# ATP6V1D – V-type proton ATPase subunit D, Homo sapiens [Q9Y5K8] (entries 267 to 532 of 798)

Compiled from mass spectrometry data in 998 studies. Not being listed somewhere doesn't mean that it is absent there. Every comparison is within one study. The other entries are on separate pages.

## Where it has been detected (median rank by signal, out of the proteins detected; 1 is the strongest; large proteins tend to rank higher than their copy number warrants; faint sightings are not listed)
* pancreatic duct-like organoids | rank 2100 of 5200 (2 studies, 2000 to 2200)
* brain endothelial cells | rank 2700 of 8500 (1 study)
* myoblasts (Homo sapiens with Zika virus) | rank 1700 of 3300 (1 study)
* pericytes | rank 2400 of 6500 (1 study)
* adipose tissue mast cells | rank 1600 of 3000 (1 study)
* skin mast cells | rank 1600 of 2900 (1 study)
* MDA-MB-468 cells | rank 2400 of 6200 (4 studies, 1700 to 3300)
* bile duct | rank 2000 of 4600 (1 study)
* medulloblastoma | rank 2600 of 7700 (2 studies, 1700 to 3600)
* SW480 and SW620 cells | rank 1800 of 3700 (1 study)
* bone marrow stromal stem cells | rank 1800 of 3700 (1 study)
* HCT-15 cells | rank 2200 of 5400 (1 study)
* SCC61 cells | rank 1700 of 3300 (1 study)
* iPSC-derived podocytes | rank 1800 of 3400 (1 study)
* DAOY cells | rank 2300 of 5900 (2 studies, 2200 to 2500)
* N/TERT-1 keratinocytes | rank 2500 of 6900 (1 study)
* A431 cells | rank 2700 of 7900 (3 studies, 2400 to 5500)
* NALM-6 cells | rank 2700 of 8100 (1 study)
* iPSC-derived myoblasts | rank 2300 of 5700 (1 study)
* lung tumor | rank 2300 of 5700 (4 studies, 1500 to 2700)
* MV4-11 cells | rank 2400 of 6300 (6 studies, 1200 to 4100)
* oral squamous cell carcinoma | rank 2100 of 4600 (1 study)
* intestinal epithelial cell monolayers | rank 2300 of 5500 (1 study)
* pancreas | rank 2400 of 6400 (3 studies, 1600 to 4400)
* skin-derived mast cells | rank 2000 of 4100 (1 study)
* craniopharyngioma | rank 1800 of 3600 (1 study)
* H460 cells | rank 2500 of 6500 (1 study)
* brain organoids (Homo sapiens with Oropouche virus) | rank 2200 of 5200 (1 study)
* coronary artery endothelial cells | rank 2100 of 4800 (2 studies, 2000 to 2300)
* MM.1S cells | rank 2300 of 5600 (8 studies, middle half 2000 to 2500)
* induced hepatocytes | rank 2400 of 5900 (1 study)
* RPE1 cells | rank 2100 of 4600 (3 studies, 1100 to 2700)
* MEL202 R625G-DEG cells | rank 2800 of 7900 (1 study)
* BT-549 cells | rank 2600 of 7000 (3 studies, 2300 to 4300)
* AML blasts | rank 2400 of 5800 (2 studies, 2200 to 2500)
* iPSC-derived endothelial cells | rank 2600 of 6700 (1 study)
* HaCaT cells | rank 2600 of 7100 (4 studies, 1900 to 4200)
* neural progenitor cells | rank 2700 of 7300 (3 studies, 1900 to 2900)
* pancreatic tumor | rank 2800 of 8200 (2 studies, 2700 to 3000)
* peripheral blood leukemia cells | rank 2400 of 5600 (3 studies, 2300 to 2800)
* CD8+ CAR-T cells | rank 2500 of 6400 (1 study)
* teratoma | rank 1800 of 3400 (1 study)
* aortic endothelial cells | rank 2500 of 6100 (2 studies, 2000 to 2900)
* 293T cells (Homo sapiens with Severe acute respiratory syndrome coronavirus 2) | rank 2700 of 7600 (1 study)
* HSB-2 cells | rank 1800 of 3300 (1 study)
* mesangial cells | rank 2600 of 6800 (1 study)
* liver endothelial cells | rank 2900 of 8400 (1 study)
* skin tumor | rank 2500 of 6500 (1 study)
* SEM cells | rank 2800 of 8100 (1 study)
* liver sinusoidal endothelial cells | rank 2600 of 6800 (1 study)
* bladder cancer cell lines | rank 2200 of 4900 (1 study)
* Huh7 cells | rank 2700 of 7500 (8 studies, middle half 2200 to 3000)
* RC-K8 cells | rank 2800 of 7800 (1 study)
* enteroids | rank 2500 of 6300 (1 study)
* T-REx-293 cells | rank 2700 of 7100 (2 studies, 2100 to 3300)
* LS180 cells | rank 3300 of 11000 (1 study)
* MEG-01 cells | rank 2700 of 7300 (2 studies, 2400 to 3100)
* RERF-LC-KJ cells | rank 1800 of 3300 (1 study)
* placenta | rank 1600 of 2500 (1 study)
* 293T cells | rank 2800 of 7600 (1 study)
* cartilage chondrocytes | rank 1800 of 3100 (1 study)
* iPSC-derived cardiomyocytes | rank 2500 of 6200 (5 studies, 1100 to 3900)
* kidney tubules | rank 2300 of 5000 (1 study)
* U2OS cells | rank 2600 of 6400 (15 studies, middle half 2300 to 3300)
* Flp-In 293 cells | rank 2800 of 7700 (1 study)
* HEK293T cells | rank 2500 of 6200 (29 studies, middle half 2200 to 2900)
* brainstem organoids | rank 1800 of 3000 (1 study)
* SiHa cells (Homo sapiens with Human papillomavirus type 16) | rank 2000 of 3900 (1 study)
* podocytes | rank 1700 of 2900 (1 study)
* ovarian carcinoma | rank 2200 of 4400 (1 study)
* iPSC-derived neural cells | rank 3000 of 8300 (1 study)
* sperm | rank 2300 of 5000 (3 studies, 2300 to 2900)
* OV81.2 cells | rank 2800 of 7200 (1 study)
* patient-derived glioblastoma cells | rank 2100 of 4100 (1 study)
* myotubes | rank 2000 of 3700 (2 studies, 1700 to 2200)
* TEX cells | rank 2700 of 6800 (1 study)
* A549 cells (Homo sapiens with Influenza A virus) | rank 2700 of 7100 (4 studies, 2000 to 3200)
* keratinocytes | rank 2100 of 4000 (5 studies, 1000 to 2500)
* choroid plexus organoids | rank 2600 of 6300 (1 study)
* SUM159PT cells | rank 2400 of 5600 (4 studies, 2000 to 3100)
* SW620 cells | rank 2700 of 6800 (3 studies, 2700 to 2800)
* QBI-293 cells | rank 2700 of 7000 (1 study)
* cholangiocytes | rank 2800 of 7500 (1 study)
* dermal lymphatic endothelial cells | rank 2200 of 4600 (1 study)
* intestinal organoid monolayers (Homo sapiens with microbial community) | rank 2600 of 6300 (1 study)
* T-ALL cells | rank 2800 of 7500 (1 study)
* KM12C cells | rank 2700 of 6800 (1 study)
* LM3 cells | rank 2400 of 5300 (1 study)
* A549-ACE2 cells | rank 2500 of 5700 (3 studies, 2200 to 2900)
* KYSE-270 cells | rank 3000 of 8300 (1 study)
* HEK293 Flp-In cells | rank 3000 of 8400 (1 study)
* SK-N-SH cells (Homo sapiens with Severe acute respiratory syndrome coronavirus 2) | rank 2300 of 4600 (1 study)
* neutrophils | rank 1800 of 3100 (4 studies, 1100 to 2000)
* lung microvascular endothelial cells | rank 2200 of 4600 (1 study)
* HepAD38 cells | rank 2200 of 4400 (1 study)
* urine | rank 1600 of 2300 (1 study)
* SW480 cells | rank 2700 of 6700 (8 studies, middle half 1900 to 3100)
* SaOS-2 cells | rank 2800 of 7000 (1 study)
* peripheral blood AML blasts | rank 2500 of 5500 (1 study)
* K562 cells | rank 2600 of 6200 (18 studies, middle half 2100 to 2800)
* Caco-2 cells (Homo sapiens with Severe acute respiratory syndrome coronavirus 2) | rank 2400 of 5100 (4 studies, 2100 to 3600)
* right atrium | rank 2400 of 5200 (2 studies, 2300 to 2500)
* SU.86.86 cells | rank 3000 of 7900 (1 study)
* WI-38 cells | rank 1700 of 2500 (1 study)
* HepaRG cells | rank 1600 of 2400 (1 study)
* HEK293 cells | rank 2800 of 6800 (36 studies, middle half 2200 to 3100)
* Huh7 cells (Homo sapiens with Severe acute respiratory syndrome coronavirus 2) | rank 2900 of 7600 (1 study)
* ovarian tumor | rank 2900 of 7300 (3 studies, 2300 to 3200)
* CCRF-CEM cells | rank 2000 of 3600 (1 study)
* LUHMES cells | rank 2300 of 4700 (2 studies, 1900 to 2700)
* HCC1937 cells | rank 2100 of 4100 (1 study)
* pluripotent stem cells | rank 2500 of 5600 (1 study)
* HFFF-TERT fibroblasts | rank 2800 of 6900 (2 studies, 2500 to 3100)
* pericytes (Homo sapiens with Human immunodeficiency virus 1 with Severe acute respiratory syndrome coronavirus 2) | rank 2700 of 6500 (1 study)
* MIA PaCa-2 cells | rank 2600 of 6100 (8 studies, middle half 2200 to 3500)
* VCaP cells | rank 2700 of 6300 (2 studies, 2500 to 2900)
* AML cells | rank 2600 of 5800 (4 studies, 1500 to 2900)
* H9 embryonic stem cells | rank 2300 of 4600 (1 study)
* spleen | rank 1900 of 3200 (1 study)
* DLD-1 cells | rank 2500 of 5600 (6 studies, 1700 to 3600)
* iPSC-derived retinal pigment epithelium | rank 2900 of 7600 (1 study)
* heart left ventricle | rank 2800 of 6800 (2 studies, 2500 to 3100)
* patient-derived tumoroids | rank 2800 of 6600 (1 study)
* cultured adipocytes | rank 2600 of 6000 (1 study)
* lung adenocarcinoma cells | rank 2900 of 7100 (2 studies, 2600 to 3100)
* OKF6/TERT1 cells | rank 2200 of 4100 (1 study)
* bronchoalveolar lavage fluid | rank 2300 of 4600 (1 study)
* cytotrophoblast progenitor cells | rank 1800 of 2900 (1 study)
* fibroblastic foci | rank 1800 of 2700 (1 study)
* HPB-ALL cells | rank 1900 of 3200 (1 study)
* pericytes (Homo sapiens with Severe acute respiratory syndrome coronavirus 2) | rank 2800 of 6500 (1 study)
* bone marrow | rank 2100 of 3800 (2 studies, 1300 to 3000)
* A549-ACE2 cells (Homo sapiens with Severe acute respiratory syndrome coronavirus 2) | rank 2600 of 5700 (3 studies, 2300 to 3200)
* BT-474 cells | rank 2600 of 5800 (4 studies, 2100 to 4000)
* 1BR3-hTERT cells | rank 3000 of 7400 (1 study)
* MCF7-TR cells | rank 1900 of 3100 (1 study)
* giant cell tumor of bone cells | rank 2900 of 7000 (1 study)
* JHOC-5 cells | rank 2900 of 6900 (2 studies, 2700 to 3100)
* HFFF-TERT fibroblasts (Homo sapiens with Vaccinia virus) | rank 2900 of 6900 (2 studies, 2500 to 3300)
* AsPC-1 cells | rank 2800 of 6700 (1 study)
* HT-1080 cells | rank 2500 of 5000 (5 studies, 1500 to 2800)
* HAP1 cells | rank 2900 of 7100 (10 studies, middle half 2500 to 3200)
* U937 cells | rank 2700 of 5800 (5 studies, 1800 to 2900)
* T cells | rank 2400 of 4600 (4 studies, 1900 to 2700)
* OMM2.5 cells | rank 2000 of 3400 (1 study)
* Kasumi-1 cells | rank 2500 of 5200 (2 studies, 1600 to 3400)
* granulosa cells | rank 2500 of 5200 (2 studies, 2000 to 3000)
* HepG2 cells | rank 2900 of 6700 (16 studies, middle half 2400 to 3200)
* Mono-Mac-6 cells | rank 2700 of 6000 (1 study)
* HCT116 cells | rank 2900 of 6700 (18 studies, middle half 2400 to 3200)
* H4 cells | rank 2500 of 5100 (1 study)
* iPSC-derived cardiomyocyte differentiation culture | rank 2300 of 4400 (1 study)
* osteosarcoma cells | rank 3000 of 7100 (1 study)
* HFFF2 cells | rank 2900 of 6700 (1 study)
* GAMG cells | rank 2900 of 7000 (2 studies, 2900 to 3000)
* gastric cancer cell lines | rank 3100 of 7500 (1 study)
* DU145 cells | rank 2800 of 6200 (2 studies, 2600 to 3000)
* HUVEC | rank 2800 of 6500 (5 studies, 1800 to 3700)
* brain microvascular endothelial cells | rank 2500 of 4900 (5 studies, 520 to 2500)
* OVCAR-3 cells | rank 3300 of 8700 (2 studies, 3000 to 3600)
* platelets | rank 2100 of 3500 (3 studies, 1900 to 2300)
* synovial fibroblasts | rank 2700 of 6000 (1 study)
* LM2 cells | rank 3000 of 7400 (1 study)
* SK-BR-3 cells | rank 2700 of 5600 (3 studies, 1800 to 3400)
* RKO cells | rank 2700 of 5600 (8 studies, middle half 2100 to 3100)
* OVCAR-8 cells | rank 2800 of 6300 (2 studies, 2500 to 3200)
* WaGa cells (Homo sapiens with Merkel cell polyomavirus) | rank 2300 of 4200 (1 study)
* acute myeloid leukemia cells | rank 2300 of 4300 (1 study)
* MOLT-16 cells | rank 2100 of 3400 (1 study)
* foreskin fibroblasts | rank 2000 of 3000 (3 studies, 1500 to 2800)
* HEK293A cells | rank 2400 of 4400 (1 study)
* iPS cells | rank 3000 of 7100 (2 studies, 2400 to 3700)
* NT2-D1 cells | rank 2500 of 4800 (1 study)
* jejunal enterocytes | rank 2800 of 6200 (1 study)
* HFFF-TERT fibroblasts (Homo sapiens with human cytomegalovirus) | rank 2700 of 5800 (1 study)
* A1847 cells | rank 2400 of 4400 (1 study)
* liver metastasis | rank 3000 of 7000 (1 study)
* AC16 cells | rank 2900 of 6500 (2 studies, 2600 to 3200)
* Calu-3 cells (Homo sapiens with Severe acute respiratory syndrome coronavirus 2) | rank 3100 of 7400 (4 studies, 2500 to 3800)
* A673 cells | rank 2800 of 5900 (2 studies, 2700 to 2900)
* meibomian gland carcinoma cells | rank 2200 of 3800 (1 study)
* 143B cells | rank 2400 of 4500 (1 study)
* HBEC3-KT cells | rank 2500 of 4600 (1 study)
* PNT1A cells | rank 2700 of 5300 (1 study)
* lymphoma cell lines | rank 3500 of 9100 (1 study)
* ileum | rank 2200 of 3500 (1 study)
* left atrium | rank 2700 of 5300 (1 study)
* MUTZ-3 cells | rank 2400 of 4200 (1 study)
* right atrial appendage | rank 2300 of 3900 (1 study)
* A375 cells | rank 2900 of 6200 (10 studies, middle half 2800 to 3100)
* JSQ-3 cells | rank 2100 of 3300 (1 study)
* Huh7 cells (Homo sapiens with SARS coronavirus) | rank 3000 of 6500 (1 study)
* MCF10A cells | rank 3100 of 7200 (5 studies, 2600 to 4400)
* A549 cells (Homo sapiens with Simian adenovirus Y25 with Severe acute respiratory syndrome coronavirus 2) | rank 3000 of 6400 (1 study)
* EOL-1 cells | rank 2800 of 5900 (1 study)
* breast | rank 3000 of 6600 (2 studies, 2000 to 4000)
* soleus muscle | rank 2200 of 3600 (1 study)
* MOLT-4 cells | rank 2800 of 5600 (2 studies, 2600 to 3000)
* A549 cells | rank 3100 of 6900 (21 studies, middle half 3000 to 3800)
* THP-1 macrophages (Homo sapiens with Vaccinia virus) | rank 3200 of 7200 (1 study)
* PL-21 cells | rank 2800 of 5700 (1 study)
* OMM2.3 cells | rank 2100 of 3300 (1 study)
* MCF-7 cells | rank 3000 of 6500 (16 studies, middle half 2500 to 3500)
* HUVEC-CS cells | rank 2900 of 5900 (1 study)
* Ramos cells | rank 2800 of 5500 (4 studies, 2600 to 3000)
* tumor | rank 3000 of 6200 (1 study)
* Ewing sarcoma cells | rank 3200 of 7300 (1 study)
* OECM-1 cells | rank 3100 of 6700 (1 study)
* HMEC-1 cells | rank 2200 of 3300 (1 study)
* HT-29 cells | rank 3400 of 8300 (4 studies, 3100 to 4000)
* A2780 cells | rank 3200 of 7300 (3 studies, 3000 to 3500)
* NCI-H660 cells | rank 3700 of 9500 (1 study)
* CaOV3 cells | rank 2700 of 5000 (1 study)
* glioblastoma primary cells | rank 2100 of 3200 (1 study)
* rectal cancer | rank 2400 of 4000 (1 study)
* bone marrow mesenchymal stromal cells | rank 2900 of 5800 (1 study)
* dermal microvascular endothelial cells | rank 3100 of 6700 (2 studies, 2700 to 3600)
* H1299 cells | rank 3300 of 7500 (2 studies, 3000 to 3700)
* NIH:OVCAR-3 cells | rank 2700 of 4900 (1 study)
* MM6 cells | rank 3000 of 5900 (1 study)
* OCI-AML3 cells | rank 2800 of 5200 (2 studies, 1900 to 3700)
* nasal epithelium ALI culture | rank 2500 of 4300 (1 study)
* BJ-5ta cells | rank 3100 of 6400 (1 study)
* pancreatic stellate cells | rank 2500 of 4200 (1 study)
* MDA-MB-231 cells | rank 3000 of 5800 (20 studies, middle half 2400 to 3500)
* RD cells | rank 3400 of 7700 (2 studies, 2600 to 4200)
* PeTa cells | rank 2400 of 3700 (1 study)
* PC-3 cells | rank 3100 of 6400 (9 studies, middle half 2300 to 3400)
* K029A cells | rank 3200 of 6600 (1 study)
* neuroblastoma cells | rank 2400 of 3800 (1 study)
* liver | rank 2700 of 4800 (11 studies, middle half 2300 to 2900)
* nasal epithelium ALI culture (Homo sapiens with Severe acute respiratory syndrome coronavirus 2) | rank 2600 of 4300 (1 study)
* kidney organoids | rank 2400 of 3800 (2 studies, 2400 to 2500)
* UPMD2 cells | rank 2200 of 3200 (1 study)
* EBC-1 cells | rank 3300 of 7100 (1 study)
* MKL-1 cells (Homo sapiens with Merkel cell polyomavirus) | rank 2500 of 3900 (1 study)
* ML-2 cells | rank 3000 of 5800 (1 study)
* HL-60 cells | rank 2900 of 5400 (3 studies, 1500 to 3900)
* left ventricle | rank 3100 of 6200 (3 studies, 2500 to 4900)
* NB4 cells | rank 2800 of 4900 (2 studies, 2000 to 3600)
* MOLM-13 cells | rank 3000 of 5800 (3 studies, 1400 to 3600)
* myocardium | rank 3100 of 6000 (1 study)
* placental villi (Homo sapiens with Zika virus) | rank 2200 of 3200 (1 study)
* olfactory mucosa | rank 2300 of 3300 (1 study)
* A549-ACE2 cells (Homo sapiens with Severe acute respiratory syndrome-related coronavirus) | rank 3000 of 5700 (1 study)
* peripheral blood leukocytes | rank 2500 of 4100 (1 study)
* KMS-34 cells | rank 2700 of 4700 (1 study)
* Calu-3 cells | rank 3400 of 7400 (2 studies, 3200 to 3700)
* colon | rank 2700 of 4400 (4 studies, 2400 to 3200)
* endothelial colony forming cells | rank 3700 of 8300 (1 study)
* KG-1a cells | rank 3100 of 6000 (1 study)
* exocrine pancreas parenchyma | rank 3100 of 5900 (1 study)
* cultured cancer cells | rank 3700 of 8300 (1 study)
* anterior lens capsule | rank 3000 of 5500 (1 study)
* pancreatic cancer cells | rank 3200 of 6300 (3 studies, 2600 to 4600)
* SK-HEP-1 cells | rank 2400 of 3600 (1 study)
* SK-OV-3 cells | rank 2800 of 4800 (1 study)
* SIG-M5 cells | rank 3100 of 5800 (1 study)
* D283 Med cells | rank 4000 of 9600 (1 study)
* KBM-7 cells | rank 3500 of 7500 (1 study)
* Huh7 xenograft tumor (Homo sapiens with Mus musculus) | rank 2700 of 4400 (1 study)
* SK-N-BE(2) cells (Homo sapiens with Human alphaherpesvirus 3) | rank 3100 of 5600 (1 study)
* PSN1 cells | rank 3900 of 8900 (1 study)
* head and neck squamous cell carcinoma tumor | rank 3900 of 9200 (1 study)
* OCI-AML5 cells | rank 3200 of 5900 (1 study)
* LP-1 cells | rank 3700 of 8100 (1 study)